## Zea mays LOC100286294 – 40S ribosomal protein S14 [A0A1D6LPF3]

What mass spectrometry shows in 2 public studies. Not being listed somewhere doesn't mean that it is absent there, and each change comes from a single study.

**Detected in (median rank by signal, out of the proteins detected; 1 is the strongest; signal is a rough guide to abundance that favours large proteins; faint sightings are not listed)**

- root [rank 540 of 990 (1 study)]
- callus [rank 740 of 1100 (1 study)]

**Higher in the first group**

- callus induced from mature embryo (one month) vs mature embryo — callus induced in culture from mature zygotic embryos of maize Tuxpeño VS-535 vs mature zygotic embryos of maize Tuxpeño VS-535 — 1.7-fold (n=3)